Cavia porcellus UBA1 UBA_e1_C domain-containing protein

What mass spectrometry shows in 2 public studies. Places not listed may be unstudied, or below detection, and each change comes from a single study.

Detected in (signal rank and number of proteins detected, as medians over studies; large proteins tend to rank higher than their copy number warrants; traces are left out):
- retina — no. 67 of 6600 (1 study)
- choroid — no. 85 of 6700 (1 study)
- sclera — no. 84 of 6100 (1 study)
- cochlea — no. 81 of 1300 (1 study)